**Stard13 StAR-related lipid transfer protein 13 in Mus musculus**

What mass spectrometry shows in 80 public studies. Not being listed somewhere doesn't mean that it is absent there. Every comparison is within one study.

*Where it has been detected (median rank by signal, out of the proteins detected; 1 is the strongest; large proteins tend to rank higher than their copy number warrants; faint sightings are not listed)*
mIMCD-3 cells; rank 790 of 4700 (1 study)
late 1-cell embryo; rank 1100 of 5200 (2 studies, 850 to 1300)
late 2-cell embryo; rank 1200 of 5200 (2 studies, 1000 to 1300)
Hepa 1-6 cells; rank 1600 of 7800 (1 study)
MII oocytes; rank 1500 of 5200 (3 studies, 1200 to 1700)
1-cell embryo; rank 1000 of 2500 (1 study)
2-cell embryo; rank 1100 of 2200 (1 study)
NCU10K cells; rank 1500 of 3600 (1 study)
podocytes; rank 2500 of 7400 (1 study)
lung; rank 2700 of 6300 (13 studies, middle half 2400 to 3400)
NIH-3T3 cells; rank 3000 of 6800 (3 studies, 1700 to 4200)
hepatoma cells; rank 3600 of 8600 (1 study)
spinal cord neural stem cells; rank 3100 of 5400 (1 study)
sciatic nerve; rank 3500 of 6700 (4 studies, 1700 to 3800)
embryonic fibroblasts; rank 3800 of 6900 (11 studies, middle half 3000 to 4600)
dorsal root ganglion; rank 4400 of 8800 (2 studies, 4300 to 4400)
hepatocytes; rank 4200 of 7700 (2 studies, 3100 to 5300)
bEnd.3 cells; rank 3800 of 5600 (1 study)
forebrain; rank 4400 of 7600 (1 study)
ML-1 cells; rank 4300 of 7100 (1 study)
lung tumor; rank 3800 of 5500 (1 study)
tenocytes; rank 4100 of 6200 (1 study)
liver; rank 4300 of 6800 (16 studies, middle half 3900 to 4600)
brain endothelial cells; rank 4500 of 7200 (1 study)
C2C12 cells; rank 4900 of 7200 (1 study)
Neuro-2a cells; rank 4900 of 7200 (2 studies, 4700 to 5200)
spinal cord; rank 4800 of 6900 (1 study)
kidney; rank 6100 of 11000 (1 study)
fibroblasts; rank 5300 of 7900 (1 study)
pancreas; rank 5400 of 7900 (1 study)
brain; rank 6500 of 11000 (1 study)

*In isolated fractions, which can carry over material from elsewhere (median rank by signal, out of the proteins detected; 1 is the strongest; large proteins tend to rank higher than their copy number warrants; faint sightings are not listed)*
lung, nuclear extract; rank 1700 of 7400 (1 study)

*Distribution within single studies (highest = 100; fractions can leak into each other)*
late 1-cell embryo 100, late 2-cell embryo 79, MII oocytes 69, 4-cell embryo 59, down to blastocyst 2
liver 100, kidney 50, brain 44

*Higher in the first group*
Ctu1 knockout vs control, both with 50 nM rapamycin, in mouse EPP2 pancreatic cancer cells with doxycycline-induced Cas9: 2-fold (n=5)
Elp3 knockout vs control, both with 50 nM rapamycin, in mouse EPP2 pancreatic cancer cells with doxycycline-induced Cas9: 1.7-fold (n=5)
ethanol vs untreated, in wild-type cells, in mouse kidney medullary (KM) cells: 2.3-fold (n=3)
ethanol vs untreated, in Bbs4 knockout cells, in mouse kidney medullary (KM) cells: 2.4-fold (n=3)
osmotic stress (sucrose 450 mosm/L, 24 h) vs control medium, both Bpgm knockdown, in mouse embryonic fibroblast (MEF) cells: 2.3-fold (n=5)

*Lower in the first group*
8-cell embryo vs 4-cell embryo, in mouse oocytes and preimplantation embryos: 1.9-fold (n=3)
sorafenib vs DMSO, in C2C12 mouse myotubes: 1.8-fold (n=3)
DSS colitis day 38 vs healthy, in decellularized extracellular matrix of colon from mice: 3.6-fold (n=5)
DSS colitis day 80 vs healthy, in decellularized extracellular matrix of colon from mice: 2-fold (n=5)
CYLD-deficient vs wild-type, day 3 of reprogramming, in mouse embryonic fibroblasts and early iPSC colonies during reprogramming with Yamanaka factors: 1.6-fold (n=3)
cycloheximide (9 h) vs untreated (9 h), in cultured early preimplantation embryos of mice: 2-fold (n=2)
cycloheximide (12 h) vs untreated (12 h), in cultured early preimplantation embryos of mice: 2.1-fold (n=2)
liver-specific Lonp1 knockout vs wild type, in liver of mice: 1.6-fold (n=3)
bleomycin-induced fibrosis at day 28 vs healthy day 0, in lung tissue of mice: 1.6-fold (n=4)
4F mini-oocytes (day 21) vs in vivo fully grown oocytes, in oocyte-like cells (mini-oocytes) induced in culture from mouse embryonic stem cells vs fully grown oocytes collected from ovaries of mice: quantified only in In vivo oocytes (n=3)
8F mini-oocytes (day 21) vs in vivo fully grown oocytes, in oocyte-like cells (mini-oocytes) induced in culture from mouse embryonic stem cells vs fully grown oocytes collected from ovaries of mice: quantified only in In vivo oocytes (n=3)
morula vs 8-cell embryo, in mouse oocytes and preimplantation embryos: 1.7-fold (n=3)

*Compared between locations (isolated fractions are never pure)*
kidney vs liver, ZT4, in Mus musculus nuclear extract: 4.5-fold lower (n=3)
kidney vs liver, ZT7, in Mus musculus nuclear extract: 4.4-fold lower (n=3)
kidney vs liver, ZT10, in Mus musculus nuclear extract: 2.9-fold lower (n=3)
liver vs brain, in Mus musculus: 2.3-fold higher (n=2)
lung vs liver, ZT7, in Mus musculus nuclear extract: 2.3-fold higher (n=3)
lung vs liver, ZT10, in Mus musculus nuclear extract: 3.9-fold higher (n=3)

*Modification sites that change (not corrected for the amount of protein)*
S133 phosphorylation (Q923Q2): 450 mOsm/l medium vs 350 mOsm/l control, both at 37 °C, in quiescent primary lung fibroblasts from mice, grown to confluence in culture: 1.5-fold higher (n=2)
S182 phosphorylation (Q923Q2): HBSS starvation (1 h) vs fed DMEM, in ULK1-re-expressing cells, in ULK1/ULK2 double knockout mouse embryonic fibroblasts: 1.6-fold higher (n=5)
S411 phosphorylation (Q923Q2): 450 mOsm/l medium vs 350 mOsm/l control, both at 37 °C, in quiescent primary lung fibroblasts from mice, grown to confluence in culture: 1.5-fold higher (n=2)
S557 phosphorylation (Q923Q2): 32 °C vs 37 °C, both in 350 mOsm/l medium, in quiescent primary lung fibroblasts from mice, grown to confluence in culture: 1.5-fold higher (n=2)
S572 phosphorylation (Q923Q2): insulin (100 nM, 10 min) vs no insulin, in control cells, in mouse 3T3-L1 adipocytes differentiated in culture: 1.9-fold higher (n=6)
S572 phosphorylation (Q923Q2): insulin (100 nM, 10 min) vs no insulin, in MPQ-treated cells, in mouse 3T3-L1 adipocytes differentiated in culture: 1.9-fold higher (n=4)
S572 phosphorylation (Q923Q2): insulin (100 nM, 10 min) vs no insulin, in antimycin A-treated cells, in mouse 3T3-L1 adipocytes differentiated in culture: 2.5-fold higher (n=4)
S572 phosphorylation (Q923Q2): chronic insulin vs untreated, both insulin-stimulated, in mouse 3T3-L1 adipocytes differentiated in culture: 1.8-fold lower (n=4); this study has 2 more such comparisons
S572 phosphorylation (Q923Q2): HBSS starvation (1 h) vs fed DMEM, in ULK1-re-expressing cells, in ULK1/ULK2 double knockout mouse embryonic fibroblasts: 1.9-fold lower (n=5)
S572 phosphorylation (Q923Q2): 450 mOsm/l medium vs 350 mOsm/l control, both at 37 °C, in quiescent primary lung fibroblasts from mice, grown to confluence in culture: 1.6-fold higher (n=2)
T579 phosphorylation (Q923Q2): insulin (100 nM, 10 min) vs no insulin, in control cells, in mouse 3T3-L1 adipocytes differentiated in culture: 2.2-fold higher (n=6)
T579 phosphorylation (Q923Q2): insulin (100 nM, 10 min) vs no insulin, in antimycin A-treated cells, in mouse 3T3-L1 adipocytes differentiated in culture: 2.7-fold higher (n=4)